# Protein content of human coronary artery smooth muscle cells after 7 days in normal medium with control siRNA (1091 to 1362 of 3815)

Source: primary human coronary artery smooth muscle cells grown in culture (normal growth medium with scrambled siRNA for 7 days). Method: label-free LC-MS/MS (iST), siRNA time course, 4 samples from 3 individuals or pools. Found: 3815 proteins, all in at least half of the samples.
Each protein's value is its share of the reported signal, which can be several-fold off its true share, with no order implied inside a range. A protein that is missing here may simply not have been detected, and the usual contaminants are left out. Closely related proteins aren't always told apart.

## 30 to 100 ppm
• A0A024QYS2, Transmembrane 9 superfamily member
• A0A140VJL8, Inositol-1-monophosphatase
• A0A140VJM0, Testicular tissue protein Li 96
• A0A140VJT0, Serine/threonine-protein phosphatase 2A 55 kDa regulatory subunit B
• A8K032, Translocating chain-associated membrane protein
• A8K2Q6, Peptidyl-prolyl cis-trans isomerase
• A8K646, cDNA FLJ75699, highly similar to Homo sapiens osteoclast stimulating factor 1 (OSTF1), mRNA
• A8K962, cDNA FLJ77827, highly similar to Human upstream binding factor (hUBF)
• A8K9T8, cDNA FLJ76106, highly similar to Homo sapiens neurolysin (metallopeptidase M3 family) (NLN), mRNA
• A8KAP3, cDNA FLJ78483, highly similar to Homo sapiens elongation factor Tu GTP binding domain containing 2 (EFTUD2), mRNA
• ABCF1, ATP-binding cassette sub-family F member 1
• ACAT1, Acetyl-CoA acetyltransferase, mitochondrial
• ACBD3, Acyl-Coenzyme A binding domain containing 3, isoform CRA_a
• ADIRF, Adipogenesis regulatory factor
• ADK, Adenosine kinase
• AFAP1, Actin filament-associated protein 1
• AIFM1, Apoptosis-inducing factor 1, mitochondrial
• ALPL, Alkaline phosphatase
• ALYREF, THO complex subunit 4
• ANP32E, Acidic leucine-rich nuclear phosphoprotein 32 family member E
• APEH, Acylamino-acid-releasing enzyme
• ARF6, ADP-ribosylation factor 6
• ARFGAP1, ADP-ribosylation factor GTPase-activating protein 1
• ARFGAP3, ADP-ribosylation factor GTPase-activating protein 3
• ARFIP1, Arfaptin-1
• ARHG, ARHG protein
• ASL, Argininosuccinate lyase isoform 1
• ATAD3A, ATPase family AAA domain-containing protein 3A
• ATG3, Ubiquitin-like-conjugating enzyme ATG3
• ATP5J, ATP synthase-coupling factor 6, mitochondrial
• ATP6AP1, V-type proton ATPase subunit S1
• B2R932, cDNA, FLJ94187, highly similar to Homo sapiens CD99 antigen (CD99), mRNA
• B2R9T9, cDNA, FLJ94551
• B2RBE0, cDNA, FLJ95462, highly similar to Homo sapiens fatty-acid-Coenzyme A ligase, long-chain 3 (FACL3),mRNA
• B2RCL4, cDNA, FLJ96143, highly similar to Homo sapiens paralemmin (PALM), mRNA
• B2RCM3, cDNA, FLJ96158, highly similar to Homo sapiens calpain 2, (m/II) large subunit (CAPN2), mRNA
• B2RDQ3, cDNA, FLJ96718, highly similar to Homo sapiens splicing factor, arginine/serine-rich 10 (transformer 2 homolog, Drosophila) (SFRS10), mRNA
• B3KM47, cDNA FLJ10273 fis, clone HEMBB1001137, highly similar to SEC23-interacting protein
• B3KNI2, cDNA FLJ14650 fis, clone NT2RP2002185, highly similar to Ubiquilin-1
• B3KQF4, cDNA FLJ90373 fis, clone NT2RP2004606, highly similar to Metalloproteinase inhibitor 1
• B3KR50, cDNA FLJ33691 fis, clone BRAWH2002976, highly similar to GROWTH FACTOR RECEPTOR-BOUND PROTEIN 2
• B3KUZ5, cDNA FLJ40973 fis, clone UTERU2013280, highly similar to Cdc42 effector protein 2
• B3KXW5, AP-1 complex subunit gamma
• B4DF60, Protein transport protein SEC23
• B4DNB9, cDNA FLJ53069, highly similar to AP-2 complex subunit mu-1
• B4DT57, cDNA FLJ61383, highly similar to Serine/threonine-protein kinase 24
• B4E2S3, cDNA FLJ56561
• B7Z7F0, cDNA FLJ56420, highly similar to Aspartyl aminopeptidase
• B7Z8W8, Reticulon
• BAG3, BAG family molecular chaperone regulator 3
• BAX, Apoptosis regulator BAX
• BTF3, Transcription factor BTF3
• BTF3L4, Transcription factor BTF3 homolog 4
• BZW2, Basic leucine zipper and W2 domains 2, isoform CRA_a
• C7orf24, Chromosome 7 open reading frame 24
• CAD, Multifunctional protein CAD
• CASP7, Caspase-7
• CAT, Catalase
• CCDC47, PAT complex subunit CCDC47
• CCDC50, Coiled-coil domain-containing protein 50
• CCDC6, Coiled-coil domain containing 6, isoform CRA_a
• CD47, Leukocyte surface antigen CD47
• CDH11, Cadherin-11
• CDK5RAP3, CDK5 regulatory subunit-associated protein 3
• CEP170, Centrosomal protein of 170 kDa
• CIRBP, Cold-inducible RNA-binding protein
• CKAP5, Cytoskeleton-associated protein 5
• CLINT1, Clathrin interactor 1 isoform 2
• CLIP1, CAP-Gly domain-containing linker protein 1
• CNP, 2',3'-cyclic-nucleotide 3'-phosphodiesterase
• COL16A1, Collagen alpha-1(XVI) chain
• COL18A1, Collagen alpha-1(XVIII) chain
• COL4A1, Collagen alpha-1(IV) chain
• COPS5, COP9 constitutive photomorphogenic homolog subunit 5 (Arabidopsis), isoform CRA_a
• COPZ1, Coatomer subunit zeta-1
• CPQ, Carboxypeptidase Q
• CRK, V-crk sarcoma virus CT10 oncogene-like protein isoform 1
• CRKL, Crk-like protein
• CSDE1, Cold shock domain containing E1, RNA-binding, isoform CRA_a
• CSNK2A1, CSNK2A1 protein
• CTSL1, Cathepsin L1
• CUL3, Cullin-3
• CYB5B, Cytochrome b5 type B
• CYGB, Cytoglobin
• DAG1, Dystroglycan 1 (Dystrophin-associated glycoprotein 1), isoform CRA_a
• DDX19A, ATP-dependent RNA helicase DDX19A
• DDX21, Nucleolar RNA helicase 2
• DFNA5, Deafness, autosomal dominant 5, isoform CRA_a
• DIAPH1, Protein diaphanous homolog 1
• DKFZp686C0249, Oxysterol-binding protein
• DKFZp686E1899, Uncharacterized protein DKFZp686E1899
• DLG1, Disks large homolog 1
• DNAJA2, DnaJ homolog subfamily A member 2
• DYNC1LI1, Cytoplasmic dynein 1 light intermediate chain 1
• DYNLRB1, Dynein light chain roadblock-type 1
• ECI1, Enoyl-CoA delta isomerase 1, mitochondrial
• EIF3M, Eukaryotic translation initiation factor 3 subunit M
• EIF4A2, Eukaryotic initiation factor 4A-II
• EIF4A3, Eukaryotic initiation factor 4A-III
• ELOC, Elongin-C
• EMC1, ER membrane protein complex subunit 1
• ENDOD1, Endonuclease domain-containing 1 protein
• ENOPH1, Enolase-phosphatase E1
• EPS15, Epidermal growth factor receptor substrate 15
• ERH, Enhancer of rudimentary homolog
• EXOC7, Exocyst complex component 7
• FBLN5, Fibulin-5
• FKBP4, Peptidyl-prolyl cis-trans isomerase FKBP4
• FKBP7, Peptidyl-prolyl cis-trans isomerase FKBP7
• G3BP2, Ras-GTPase activating protein SH3 domain-binding protein 2, isoform CRA_a
• GAK, Cyclin-G-associated kinase
• GBP2, Guanylate-binding protein 2
• GET3, ATPase GET3
• GFUS, GDP-L-fucose synthase
• GGT5, Glutathione hydrolase 5 proenzyme
• GLRX, Glutaredoxin (Thioltransferase), isoform CRA_c
• GMPPB, GDP-mannose pyrophosphorylase B, isoform CRA_a
• GNAQ, Guanine nucleotide binding protein (G protein), q polypeptide, isoform CRA_c
• GOLGA3, Golgin subfamily A member 3
• GOLGA4, Golgin subfamily A member 4
• GORASP2, Golgi reassembly-stacking protein 2
• GOT2, Aspartate aminotransferase
• GSTK1, Glutathione S-transferase kappa 1
• GSTM2, Glutathione S-transferase
• H1-0, Histone H1.0
• hCG_2001986, HCG2001986, isoform CRA_a
• HDGFL2, Hepatoma-derived growth factor-related protein 2
• HEL-68, Actin-related protein 2/3 complex subunit
• HEL-75, Glutathione reductase
• HEL-S-132P, Epididymis secretory sperm binding protein Li 132P
• HMCN1, Hemicentin-1
• HMOX2, Heme oxygenase 2
• HNRNPF, Heterogeneous nuclear ribonucleoprotein F
• HOOK3, Protein Hook homolog 3
• HSPB7, Heat shock protein beta-7
• HTRA1, Serine protease HTRA1
• IARS2, Isoleucine--tRNA ligase, mitochondrial
• ICAM1, Intercellular adhesion molecule 1
• IDE, Insulin-degrading enzyme
• IGF2BP2, Insulin-like growth factor 2 mRNA-binding protein 2
• IGF2R, Cation-independent mannose-6-phosphate receptor
• INF2, Inverted formin-2
• IRGQ, IRGQ protein
• ITGA11, Integrin alpha-11
• KANK2, KN motif and ankyrin repeat domain-containing protein 2
• KYAT3, Kynurenine--oxoglutarate transaminase 3
• LACTB, Serine beta-lactamase-like protein LACTB, mitochondrial
• LGALS3BP, Galectin-3-binding protein
• LMOD1, Leiomodin-1
• LOX, Lysyl oxidase
• LRRC47, Leucine-rich repeat-containing protein 47
• LTB4DH, Leukotriene B4 12-hydroxydehydrogenase, isoform CRA_a
• LTBP2, Latent-transforming growth factor beta-binding protein 2
• LYPLA2, Lysophospholipase II, isoform CRA_f
• MACROH2A1, Core histone macro-H2A.1
• MAOA, Amine oxidase [flavin-containing] A
• MAP2K2, Dual specificity mitogen-activated protein kinase kinase 2
• MAT2A, S-adenosylmethionine synthase isoform type-2
• MFGE8, Milk fat globule-EGF factor 8 protein, isoform CRA_a
• MIA3, Transport and Golgi organization protein 1 homolog
• MICAL1, [F-actin]-monooxygenase MICAL1
• MLEC, Malectin
• MTAP, S-methyl-5'-thioadenosine phosphorylase
• NCKAP1, Nck-associated protein 1
• NDUFAF2, NADH dehydrogenase [ubiquinone] 1 alpha subcomplex assembly factor 2
• NEDD8, Ubiquitin-like protein NEDD8
• NEFM, Neurofilament medium polypeptide
• NENF, Neudesin
• NFKB2, Nuclear factor NF-kappa-B p100 subunit
• NPLOC4, Nuclear protein localization protein 4 homolog
• NSDHL, Sterol-4-alpha-carboxylate 3-dehydrogenase, decarboxylating
• NSFL1C, NSFL1 cofactor p47
• NUBP2, Cytosolic Fe-S cluster assembly factor NUBP2
• NUDT5, ADP-sugar pyrophosphatase
• P3H4, Endoplasmic reticulum protein SC65
• P4HA1, Prolyl 4-hydroxylase subunit alpha-1
• PAFAH1B1, Platelet-activating factor acetylhydrolase IB subunit beta
• PBDC1, Protein PBDC1
• PBXIP1, Pre-B-cell leukemia transcription factor-interacting protein 1
• PCNA, Proliferating cell nuclear antigen
• PCYT1A, Choline-phosphate cytidylyltransferase A
• PDAP1, 28 kDa heat- and acid-stable phosphoprotein
• PDCD5, Programmed cell death protein 5
• PDCD6, Programmed cell death protein 6
• PDHA1, Pyruvate dehydrogenase E1 component subunit alpha, somatic form, mitochondrial
• PDLIM4, PDZ and LIM domain protein 4
• PEAK1, Inactive tyrosine-protein kinase PEAK1
• PEF1, Peflin
• PES1, Pescadillo homolog
• PFDN2, Prefoldin subunit 2
• PFDN6, Prefoldin subunit 6
• PFKL, ATP-dependent 6-phosphofructokinase, liver type
• PHLDB1, Pleckstrin homology-like domain family B member 1
• PITPNB, Phosphatidylinositol transfer protein beta isoform
• PLAA, Phospholipase A-2-activating protein
• PLD3, Phospholipase D family, member 3, isoform CRA_b
• PLPP1, Phospholipid phosphatase 1
• PLXNB2, Plexin-B2
• PMM2, Phosphomannomutase 2
• PPP3R1, Calcineurin subunit B type 1
• PRCP, Prolylcarboxypeptidase (Angiotensinase C), isoform CRA_a
• PRKAR1A, Protein kinase, cAMP-dependent, regulatory, type I, alpha (Tissue specific extinguisher 1), isoform CRA_a
• PRKG1, cGMP-dependent protein kinase 1
• PSMD14, 26S proteasome non-ATPase regulatory subunit 14
• PSME3, Proteasome (Prosome, macropain) activator subunit 3 (PA28 gamma Ki), isoform CRA_a
• PSMF1, Proteasome inhibitor PI31 subunit
• PSPH, Phosphoserine phosphatase, isoform CRA_b
• PTPA, Serine/threonine-protein phosphatase 2A activator
• PTPN11, Tyrosine-protein phosphatase non-receptor type 11
• PURA, Transcriptional activator protein Pur-alpha
• Q5U000, Cathepsin Z
• Q7Z4X0, MO25-like protein
• QKI, KH domain-containing RNA-binding protein QKI
• RAB23, RAB23, member RAS oncogene family, isoform CRA_a
• RAB5B, Ras-related protein Rab-5B
• RABEP1, Rab GTPase-binding effector protein 1
• RANGAP1, Ran GTPase activating protein 1, isoform CRA_d
• RPL29, 60S ribosomal protein L29
• RPL36A, 60S ribosomal protein L36a
• SAE1, SUMO-1 activating enzyme subunit 1, isoform CRA_b
• SDHA, Succinate dehydrogenase [ubiquinone] flavoprotein subunit, mitochondrial
• SDHB, Succinate dehydrogenase [ubiquinone] iron-sulfur subunit, mitochondrial
• SEC24A, Protein transport protein Sec24A
• SEC24C, Protein transport protein Sec24C
• SELENBP1, Methanethiol oxidase
• SELENOM, Selenoprotein M
• SH3KBP1, SH3 domain-containing kinase-binding protein 1
• SKIC8, Superkiller complex protein 8
• SLC12A4, Solute carrier family 12 member 4
• SLC16A3, Monocarboxylate transporter 4
• SLC25A1, Plasma membrane citrate carrier
• SMTN, Smoothelin
• SNAP23, Synaptosomal-associated protein
• SNRNP200, U5 small nuclear ribonucleoprotein 200 kDa helicase
• SNRP70, Small nuclear ribonucleoprotein 70kDa polypeptide (RNP antigen), isoform CRA_b
• SNRPB2, U2 small nuclear ribonucleoprotein B''
• SNRPD3, Small nuclear ribonucleoprotein Sm D3
• SNX1, Sorting nexin-1
• SNX18, Sorting nexin-18
• SNX9, Sorting nexin-9
• SORBS2, Sorbin and SH3 domain-containing protein 2
• SORBS3, Vinexin
• SPCS2, Signal peptidase complex subunit 2
• SPCS3, Signal peptidase complex subunit 3
• SPR, Sepiapterin reductase
• SRSF2, Serine/arginine-rich splicing factor 2
• STAM, Signal transducing adapter molecule 1
• STAT3, Signal transducer and activator of transcription 3
• STMN1, Stathmin
• STOML2, Stomatin-like protein 2, mitochondrial
• SUSD2, Sushi domain containing 2, isoform CRA_a
• TARDBP, TAR DNA binding protein, isoform CRA_b
• TAX1BP3, Tax1-binding protein 3
• TBC1D8B, TBC1 domain family member 8B
• THBS2, Thrombospondin-2
• TIPRL, TIP41-like protein
• TMEM49, Transmembrane protein 49, isoform CRA_b
• TOMM70, Mitochondrial import receptor subunit TOM70
• TP53I3, Quinone oxidoreductase PIG3
• TPP2, Tripeptidyl-peptidase 2
• TPR, Nucleoprotein TPR
• TRIP10, Cdc42-interacting protein 4
• TSN, Translin
• TSPAN3, Tetraspanin-3
• TUBB4A, Tubulin beta-4A chain
• TXLNA, Alpha-taxilin
• U2AF2, Splicing factor U2AF 65 kDa subunit
• UFL1, E3 UFM1-protein ligase 1
• UPF1, UPF1 regulator of nonsense transcripts homolog (Yeast), isoform CRA_a
• UQCRC2, Cytochrome b-c1 complex subunit 2, mitochondrial
• WASHC2A, WASH complex subunit 2A
• YTHDF3, YTH domain-containing family protein 3